**Proteome of human testis biopsies with normal spermatogenesis from men with obstructive azoospermia (1 to 250 of 2004)**

Formalin-fixed, paraffin-embedded testicular biopsies were taken from men with azoospermia whose histology showed complete spermatogenesis, which points to a blockage of the ducts rather than a failure of sperm production. Proteins were extracted from tissue sections, digested with trypsin and measured by label-free data-independent mass spectrometry. This tissue contains germ cells at every stage of maturation, along with Sertoli cells, interstitial Leydig cells, peritubular myoid cells and blood.

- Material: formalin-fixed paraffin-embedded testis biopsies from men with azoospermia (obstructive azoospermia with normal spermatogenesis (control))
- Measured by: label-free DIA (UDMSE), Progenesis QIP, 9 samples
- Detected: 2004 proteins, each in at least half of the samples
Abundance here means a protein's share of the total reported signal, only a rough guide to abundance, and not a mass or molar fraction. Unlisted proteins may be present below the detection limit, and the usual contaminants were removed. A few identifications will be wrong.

| gene name | description | amount (ppm) |
| --- | --- | --- |
| ALB | Albumin | 20000 |
| VIM | Vimentin | 16000 |
| H4C1 | Histone H4 | 11000 |
| ACTG1/ACTB | Actin, cytoplasmic 2 | 9200 |
| PKM | Pyruvate kinase PKM | 9100 |
| LMNA | Prelamin-A/C | 6600 |
| H2AC20/H2AC18/H2AC11/… | Histone H2A type 2-C | 6200 |
| TKTL1 | Transketolase-like protein 1 | 6200 |
| RPS27A/UBB/UBC/… | Ubiquitin-ribosomal protein eS31 fusion protein | 6100 |
| HSP90AA1 | Heat shock protein HSP 90-alpha | 6000 |
| IGKC | Immunoglobulin kappa constant | 5600 |
| PDIA3 | Protein disulfide-isomerase A3 | 5500 |
| HSPA5 | Endoplasmic reticulum chaperone BiP | 5400 |
| HSP90B1 | Endoplasmin | 5400 |
| CLTC | Clathrin heavy chain 1 | 5300 |
| YWHAZ | 14-3-3 protein zeta/delta | 5100 |
| HNRNPU | Heterogeneous nuclear ribonucleoprotein U | 5000 |
| HNRNPK | Heterogeneous nuclear ribonucleoprotein K | 4900 |
| MYH9 | Myosin-9 | 4800 |
| KIAA1210 | Acrosomal protein KIAA1210 | 4500 |
| VCL | Vinculin | 4500 |
| COL1A2 | Collagen alpha-2(I) chain | 4400 |
| VCP | Transitional endoplasmic reticulum ATPase | 4400 |
| MYH11 | Myosin-11 | 4300 |
| ATP5F1A | ATP synthase F(1) complex subunit alpha, mitochondrial | 4000 |
| ANXA5 | Annexin A5 | 4000 |
| H2AX/H2AC1/H2AC21 | Histone H2AX | 3900 |
| ATP5F1B | ATP synthase F(1) complex subunit beta, mitochondrial | 3900 |
| UBA1 | Ubiquitin-like modifier-activating enzyme 1 | 3700 |
| COL1A1 | Collagen alpha-1(I) chain | 3700 |
| ANXA6 | Annexin A6 | 3700 |
| RPL32 | Large ribosomal subunit protein eL32 | 3600 |
| CCAR2 | Cell cycle and apoptosis regulator protein 2 | 3500 |
| RBM15 | RNA-binding protein 15 | 3400 |
| L1TD1 | LINE-1 type transposase domain-containing protein 1 | 3300 |
| CCT7 | T-complex protein 1 subunit eta | 3300 |
| CALR | Calreticulin | 3200 |
| PEBP1 | Phosphatidylethanolamine-binding protein 1 | 3200 |
| PRDX6 | Peroxiredoxin-6 | 3200 |
| CYB5R3 | NADH-cytochrome b5 reductase 3 | 3200 |
| COL6A1 | Collagen alpha-1(VI) chain | 3200 |
| HNRNPM | Heterogeneous nuclear ribonucleoprotein M | 3100 |
| HADHA | Trifunctional enzyme subunit alpha, mitochondrial | 3100 |
| TKT | Transketolase | 3100 |
| GANAB | Neutral alpha-glucosidase AB | 3100 |
| HSPA1A/HSPA1B | Heat shock 70 kDa protein 1A | 3000 |
| PDIA6 | Protein disulfide-isomerase A6 | 3000 |
| HNRNPA1 | Heterogeneous nuclear ribonucleoprotein A1 | 3000 |
| HBA1/HBZ | Hemoglobin subunit alpha | 3000 |
| YWHAE | 14-3-3 protein epsilon | 2800 |
| EMILIN1 | EMILIN-1 | 2800 |
| HSPA9 | Stress-70 protein, mitochondrial | 2800 |
| SEPTIN2 | Septin-2 | 2800 |
| RPN1 | Dolichyl-diphosphooligosaccharide--protein glycosyltransferase subunit 1 | 2800 |
| HSPD1 | 60 kDa heat shock protein, mitochondrial | 2700 |
| ALDH1A1 | Aldehyde dehydrogenase 1A1 | 2700 |
| DHX9 | ATP-dependent RNA helicase A | 2700 |
| MVP | Major vault protein | 2700 |
| HSPA8 | Heat shock cognate 71 kDa protein | 2700 |
| COL6A2 | Collagen alpha-2(VI) chain | 2600 |
| GSTM3 | Glutathione S-transferase Mu 3 | 2600 |
| MYH10 | Myosin-10 | 2600 |
| MDH2 | Malate dehydrogenase, mitochondrial | 2600 |
| EEF2 | Elongation factor 2 | 2600 |
| C3 | Complement C3 | 2600 |
| NEFM | Neurofilament medium polypeptide | 2500 |
| PPIA/PPIH | Peptidyl-prolyl cis-trans isomerase A | 2500 |
| G6PD | Glucose-6-phosphate 1-dehydrogenase | 2500 |
| CROCC | Rootletin | 2500 |
| TUFM | Elongation factor Tu, mitochondrial | 2500 |
| STIP1 | Stress-induced-phosphoprotein 1 | 2500 |
| CCT4 | T-complex protein 1 subunit delta | 2500 |
| PGD | 6-phosphogluconate dehydrogenase, decarboxylating | 2400 |
| EZR | Ezrin | 2400 |
| LMNB2 | Lamin-B2 | 2400 |
| HSPA2 | Heat shock-related 70 kDa protein 2 | 2400 |
| LGMN | Legumain | 2400 |
| ATP2A3 | Sarcoplasmic/endoplasmic reticulum calcium ATPase 3 | 2400 |
| IGHG1 | Immunoglobulin heavy constant gamma 1 | 2400 |
| XRCC6 | X-ray repair cross-complementing protein 6 | 2400 |
| CALD1 | Caldesmon | 2400 |
| CCT3/CDO1 | T-complex protein 1 subunit gamma | 2400 |
| ALDH2 | Aldehyde dehydrogenase, mitochondrial | 2400 |
| LDHC | L-lactate dehydrogenase C chain | 2400 |
| FDXR | NADPH:adrenodoxin oxidoreductase, mitochondrial | 2300 |
| LAMB2 | Laminin subunit beta-2 | 2300 |
| MYL6 | Myosin light polypeptide 6 | 2300 |
| GDI2 | Rab GDP dissociation inhibitor beta | 2300 |
| EPHX1 | Epoxide hydrolase 1 | 2300 |
| GAPDH | Glyceraldehyde-3-phosphate dehydrogenase | 2200 |
| KTN1 | Kinectin | 2200 |
| CYP17A1 | Steroid 17-alpha-hydroxylase/17,20 lyase | 2200 |
| PRPS2 | Ribose-phosphate pyrophosphokinase 2 | 2200 |
| DDX17 | Probable ATP-dependent RNA helicase DDX17 | 2200 |
| HARS2 | Histidine--tRNA ligase, mitochondrial | 2100 |
| PFKL | ATP-dependent 6-phosphofructokinase, liver type | 2100 |
| FBLN2 | Fibulin-2 | 2100 |
| EHD2 | EH domain-containing protein 2 | 2100 |
| HYOU1 | Hypoxia up-regulated protein 1 | 2100 |
| PLCD1 | 1-phosphatidylinositol 4,5-bisphosphate phosphodiesterase delta-1 | 2100 |
| ACO2 | Aconitate hydratase, mitochondrial | 2100 |
| TF | Serotransferrin | 2000 |
| NID1 | Nidogen-1 | 2000 |
| ALDH6A1 | Methylmalonate-semialdehyde/malonate-semialdehyde dehydrogenase [acylating], mitochondrial | 2000 |
| PGK1 | Phosphoglycerate kinase 1 | 1900 |
| PRDX1 | Peroxiredoxin-1 | 1900 |
| PEAK1 | Inactive tyrosine-protein kinase PEAK1 | 1900 |
| AIFM1 | Apoptosis-inducing factor 1, mitochondrial | 1900 |
| ACO1 | Cytoplasmic aconitate hydratase | 1900 |
| FSCN1 | Fascin | 1800 |
| RAB7A | Ras-related protein Rab-7a | 1800 |
| CYP11A1 | Cholesterol side-chain cleavage enzyme, mitochondrial | 1800 |
| TXNRD1 | Thioredoxin reductase 1, cytoplasmic | 1800 |
| CCT8 | T-complex protein 1 subunit theta | 1800 |
| HSPA4 | Heat shock 70 kDa protein 4 | 1800 |
| CAND1 | Cullin-associated NEDD8-dissociated protein 1 | 1800 |
| TOP2A | DNA topoisomerase 2-alpha | 1800 |
| ISYNA1 | Inositol-3-phosphate synthase 1 | 1800 |
| PFN1 | Profilin-1 | 1800 |
| ENO1 | Alpha-enolase | 1800 |
| KARS1 | Lysine--tRNA ligase | 1800 |
| COL3A1 | Collagen alpha-1(III) chain | 1700 |
| SSR4 | Translocon-associated protein subunit delta | 1700 |
| SMC3 | Structural maintenance of chromosomes protein 3 | 1700 |
| HNRNPA2B1 | Heterogeneous nuclear ribonucleoproteins A2/B1 | 1700 |
| EEF1A1/EEF1A1P5 | Elongation factor 1-alpha 1 | 1700 |
| KPNB1 | Importin subunit beta-1 | 1700 |
| IQGAP1 | Ras GTPase-activating-like protein IQGAP1 | 1700 |
| TCP1 | T-complex protein 1 subunit alpha | 1700 |
| PURA | Transcriptional activator protein Pur-alpha | 1700 |
| ILF3 | Interleukin enhancer-binding factor 3 | 1700 |
| ANXA4 | Annexin A4 | 1700 |
| ATP1A2 | Sodium/potassium-transporting ATPase subunit alpha-2 | 1700 |
| ESYT1 | Extended synaptotagmin-1 | 1700 |
| SND1 | Staphylococcal nuclease domain-containing protein 1 | 1700 |
| SFPQ | Splicing factor, proline- and glutamine-rich | 1700 |
| COL4A1 | Collagen alpha-1(IV) chain | 1700 |
| NES | Nestin | 1700 |
| GSN | Gelsolin | 1700 |
| LDHB | L-lactate dehydrogenase B chain | 1600 |
| ALDH9A1 | 4-trimethylaminobutyraldehyde dehydrogenase | 1600 |
| SSRP1 | FACT complex subunit SSRP1 | 1600 |
| HMGCS2 | Hydroxymethylglutaryl-CoA synthase, mitochondrial | 1600 |
| DCPS | m7GpppX diphosphatase | 1600 |
| RPL7 | Large ribosomal subunit protein uL30 | 1600 |
| HSPA4L | Heat shock 70 kDa protein 4L | 1600 |
| GARS1 | Glycine--tRNA ligase | 1600 |
| NACA/NACA4P | Nascent polypeptide-associated complex subunit alpha, muscle-specific form | 1600 |
| LRPPRC | Leucine-rich PPR motif-containing protein, mitochondrial | 1500 |
| HNRNPA3 | Heterogeneous nuclear ribonucleoprotein A3 | 1500 |
| SNRNP200 | U5 small nuclear ribonucleoprotein 200 kDa helicase | 1500 |
| HSP90AB1 | Heat shock protein HSP 90-beta | 1500 |
| CTSD | Cathepsin D | 1500 |
| EIF3A | Eukaryotic translation initiation factor 3 subunit A | 1500 |
| SERBP1 | SERPINE1 mRNA-binding protein 1 | 1500 |
| TRIM28 | Transcription intermediary factor 1-beta | 1500 |
| RBMXL2 | RNA-binding motif protein, X-linked-like-2 | 1500 |
| MATR3 | Matrin-3 | 1500 |
| NCL | Nucleolin | 1500 |
| RBMX/RBMXL1 | RNA-binding motif protein, X chromosome | 1500 |
| CLEC14A | C-type lectin domain family 14 member A | 1500 |
| AKAP12 | A-kinase anchor protein 12 | 1400 |
| PGAM1 | Phosphoglycerate mutase 1 | 1400 |
| MDH1 | Malate dehydrogenase, cytoplasmic | 1400 |
| PTBP1/PTBP3 | Polypyrimidine tract-binding protein 1 | 1400 |
| CNTNAP4 | Contactin-associated protein-like 4 | 1400 |
| PTPA | Serine/threonine-protein phosphatase 2A activator | 1400 |
| MARS1 | Methionine--tRNA ligase, cytoplasmic | 1400 |
| GDI1 | Rab GDP dissociation inhibitor alpha | 1400 |
| RNH1 | Ribonuclease inhibitor | 1400 |
| APMAP | Adipocyte plasma membrane-associated protein | 1400 |
| LAMC1 | Laminin subunit gamma-1 | 1400 |
| CANX | Calnexin | 1400 |
| YBX2 | Y-box-binding protein 2 | 1400 |
| TNS1 | Tensin-1 | 1400 |
| FLT1 | Vascular endothelial growth factor receptor 1 | 1400 |
| VARS1 | Valine--tRNA ligase | 1300 |
| RPS6 | Small ribosomal subunit protein eS6 | 1300 |
| CCDC57 | Coiled-coil domain-containing protein 57 | 1300 |
| CLU | Clusterin | 1300 |
| PRDX5 | Peroxiredoxin-5, mitochondrial | 1300 |
| RPS2 | Small ribosomal subunit protein uS5 | 1300 |
| ILF2 | Interleukin enhancer-binding factor 2 | 1300 |
| KIF5B | Kinesin-1 heavy chain | 1300 |
| TMEM43 | Transmembrane protein 43 | 1300 |
| P4HB | Protein disulfide-isomerase | 1300 |
| TUBB4B | Tubulin beta-4B chain | 1300 |
| ARL8A/ARL8B | ADP-ribosylation factor-like protein 8A | 1300 |
| USP5 | Ubiquitin carboxyl-terminal hydrolase 5 | 1300 |
| SERPINH1 | Serpin H1 | 1300 |
| EPRS1 | Bifunctional glutamate/proline--tRNA ligase | 1300 |
| DPYSL3/DPYS | Dihydropyrimidinase-related protein 3 | 1300 |
| MACROH2A1 | Core histone macro-H2A.1 | 1300 |
| LAP3 | Cytosol aminopeptidase | 1300 |
| CKAP4 | Cytoskeleton-associated protein 4 | 1300 |
| KIF5C | Kinesin heavy chain isoform 5C | 1300 |
| YWHAQ | 14-3-3 protein theta | 1300 |
| ACAT1 | Acetyl-CoA acetyltransferase, mitochondrial | 1200 |
| APCS | Serum amyloid P-component | 1200 |
| GOT2 | Aspartate aminotransferase, mitochondrial | 1200 |
| ECHS1 | Enoyl-CoA hydratase, mitochondrial | 1200 |
| VAT1 | Synaptic vesicle membrane protein VAT-1 homolog | 1200 |
| CCT2 | T-complex protein 1 subunit beta | 1200 |
| PCBP1 | Poly(rC)-binding protein 1 | 1200 |
| IDH3A | Isocitrate dehydrogenase [NAD] subunit alpha, mitochondrial | 1200 |
| KRT18 | Keratin, type I cytoskeletal 18 | 1200 |
| TOMM34 | Mitochondrial import receptor subunit TOM34 | 1200 |
| HADHB | Trifunctional enzyme subunit beta, mitochondrial | 1200 |
| PARK7 | Parkinson disease protein 7 | 1200 |
| PHB1 | Prohibitin 1 | 1200 |
| CAPN2 | Calpain-2 catalytic subunit | 1200 |
| PDIA4 | Protein disulfide-isomerase A4 | 1200 |
| CCT5 | T-complex protein 1 subunit epsilon | 1200 |
| XRCC5 | X-ray repair cross-complementing protein 5 | 1200 |
| DSTN | Destrin | 1200 |
| RUVBL1 | RuvB-like 1 | 1200 |
| STK31 | Serine/threonine-protein kinase 31 | 1100 |
| DDX1 | ATP-dependent RNA helicase DDX1 | 1100 |
| ACTN3 | Alpha-actinin-3 | 1100 |
| AP2B1 | AP-2 complex subunit beta | 1100 |
| DES | Desmin | 1100 |
| CCDC180 | Coiled-coil domain-containing protein 180 | 1100 |
| MAP4 | Microtubule-associated protein 4 | 1100 |
| RPL36 | Large ribosomal subunit protein eL36 | 1100 |
| PSMC3 | 26S proteasome regulatory subunit 6A | 1100 |
| KRT8 | Keratin, type II cytoskeletal 8 | 1100 |
| PSMB2 | Proteasome subunit beta type-2 | 1100 |
| VDAC2 | Non-selective voltage-gated ion channel VDAC2 | 1100 |
| ALDOA | Fructose-bisphosphate aldolase A | 1100 |
| ATIC | Bifunctional purine biosynthesis protein ATIC | 1100 |
| CCT6A | T-complex protein 1 subunit zeta | 1100 |
| PCBP2 | Poly(rC)-binding protein 2 | 1100 |
| ACAA2 | 3-ketoacyl-CoA thiolase, mitochondrial | 1100 |
| MRTO4 | mRNA turnover protein 4 homolog | 1100 |
| IMMT | MICOS complex subunit MIC60 | 1100 |
| OGDH | 2-oxoglutarate dehydrogenase complex component E1 | 1100 |
| IDH1 | Isocitrate dehydrogenase [NADP] cytoplasmic | 1100 |
| PARG | Poly(ADP-ribose) glycohydrolase | 1100 |
| PSMC6 | 26S proteasome regulatory subunit 10B | 1100 |
| DDB1 | DNA damage-binding protein 1 | 1100 |
| VTN | Vitronectin | 1100 |
| AHCY | Adenosylhomocysteinase | 1100 |
| PSAP | Prosaposin | 1100 |
| DCN | Decorin | 1100 |
| PABPN1 | Polyadenylate-binding protein 2 | 1100 |
| TPI1 | Triosephosphate isomerase | 1000 |
| SEPTIN7 | Septin-7 | 1000 |
| SDHA | Succinate dehydrogenase [ubiquinone] flavoprotein subunit, mitochondrial | 1000 |
| RPL6 | Large ribosomal subunit protein eL6 | 1000 |
| DDOST | Dolichyl-diphosphooligosaccharide--protein glycosyltransferase 48 kDa subunit | 1000 |

Germ-cell proteins rank among the most abundant, including transketolase-like protein 1, the acrosomal protein KIAA1210 and L1TD1. Albumin, haemoglobin alpha and immunoglobulin kappa reflect blood and interstitial fluid in the biopsy. Collagens and smooth-muscle myosin-11 come from the tubular wall and interstitium, while vimentin is abundant in Sertoli cells as well as interstitial cells.